== Phenyl acetate ==

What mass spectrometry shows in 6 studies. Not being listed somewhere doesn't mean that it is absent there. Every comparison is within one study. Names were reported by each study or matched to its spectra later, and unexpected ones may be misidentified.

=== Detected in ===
• blood serum (Homo sapiens)	1 study
• keratinocytes (Homo sapiens)	1 study
• melanoma cells (Homo sapiens)	1 study
• fibroblasts (Homo sapiens)	1 study
• blood plasma (Homo sapiens)	1 study

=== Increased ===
• Noxa knockdown vs control lentivirus — human cultured cells stably transduced with lentivirus — 2.1× (n=3)